**RPLP2 – Large ribosomal subunit protein P2 in Equus caballus**

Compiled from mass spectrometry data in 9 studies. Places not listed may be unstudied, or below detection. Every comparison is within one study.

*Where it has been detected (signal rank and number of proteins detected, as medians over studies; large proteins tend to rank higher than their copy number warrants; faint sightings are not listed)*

  endometrium | rank 120 of 2000 (1 study)
  myofibroblasts | rank 330 of 3200 (1 study)
  left ventricle | rank 600 of 3600 (2 studies, 500 to 690)
  right ventricle | rank 710 of 4600 (1 study)
  right atrium | rank 660 of 3900 (2 studies, 640 to 690)
  articular cartilage | rank 620 of 3000 (1 study)
  left atrium | rank 650 of 3100 (3 studies, 560 to 710)
  deep digital flexor tendon | rank 800 of 3900 (1 study)
  yolk sac fluid | rank 340 of 660 (1 study)
  dental pulp | rank 400 of 880 (1 study)
  superficial digital flexor tendon | rank 980 of 4600 (1 study)
  common digital extensor tendon | rank 1000 of 3800 (1 study)